== AKR2B (Ankyrin repeat domain-containing protein 2B), Arabidopsis thaliana ==

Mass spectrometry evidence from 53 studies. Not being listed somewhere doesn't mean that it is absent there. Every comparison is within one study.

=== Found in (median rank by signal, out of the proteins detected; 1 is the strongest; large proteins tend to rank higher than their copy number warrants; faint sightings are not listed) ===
* cell suspension culture | #130 of 4800 (1 study)
* cultured cells | #390 of 3500 (3 studies, 250 to 2300)
* embryo | #360 of 1900 (1 study)
* mature pollen | #540 of 3700 (1 study)
* leaf epidermis | #760 of 3700 (1 study)
* whole plant | #920 of 4600 (4 studies, 460 to 1400)
* leaf epidermis (Arabidopsis thaliana with Fusarium graminearum) | #980 of 3600 (1 study)
* leaf | #940 of 2900 (10 studies, middle half 900 to 1300)
* seedling | #1300 of 4000 (17 studies, middle half 640 to 1700)
* root | #2100 of 6600 (5 studies, 980 to 4500)
* seed | #2500 of 7800 (1 study)
* shoot | #2400 of 5200 (4 studies, 1500 to 4200)
* rosette | #1800 of 2700 (2 studies, 980 to 2600)

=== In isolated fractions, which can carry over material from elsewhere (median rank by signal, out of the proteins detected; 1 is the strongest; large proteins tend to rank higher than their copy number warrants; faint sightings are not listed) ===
* cell suspension culture, soluble fraction | #67 of 6000 (1 study)
* seedling, heat-stable proteome | #170 of 650 (1 study)
* hypocotyl, cytosol | #470 of 2900 (1 study)

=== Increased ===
* cold (5 °C, 7 days) in the dark vs 20 °C at standard light, both with dexamethasone, in leaves of hydroponically grown Arabidopsis thaliana Col-0 wild-type plants: 3.2×
* 48 h vs 26 h after imbibition, in seeds of Arabidopsis thaliana Col-0: 5.6× (n=3)
* 72 h vs 48 h after imbibition, in seeds of Arabidopsis thaliana Col-0: 1.5× (n=3)

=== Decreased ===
* lincomycin vs untreated, in Col-0, in 6-day-old Arabidopsis thaliana Col-0 seedlings: 1.6× (n=3)
* var1-1 mutant vs wild type, under cold stress at 12 °C, in whole Arabidopsis thaliana plants: 1.5× (n=3)

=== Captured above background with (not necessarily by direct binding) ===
* BIN2-YFP-TurboID vs YFP-YFP-TurboID proximity labeling, in transgenic Arabidopsis thaliana seedlings expressing TurboID fusions, grown 16 days on 14N or 15N medium: 7.3× (n=2)
* Turbo-FMT pull-down vs Turbo-YFP pull-down, in streptavidin pull-downs of biotinylated proteins from Arabidopsis thaliana seedlings: 2.5× (n=3)

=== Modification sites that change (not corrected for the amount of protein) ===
* K166 ubiquitination (K-ε-GG) (Q29Q26): dexamethasone (10 µM, 6 h, VND7 induction) vs mock, in VND7-VP16-GR line, in 10-day-old Arabidopsis thaliana seedlings: 2.3× higher (n=4)
* K74 ubiquitination (K-ε-GG) (Q29Q26): dexamethasone (10 µM, 6 h, VND7 induction) vs mock, in VND7-VP16-GR line, in 10-day-old Arabidopsis thaliana seedlings: 1.7× higher (n=4)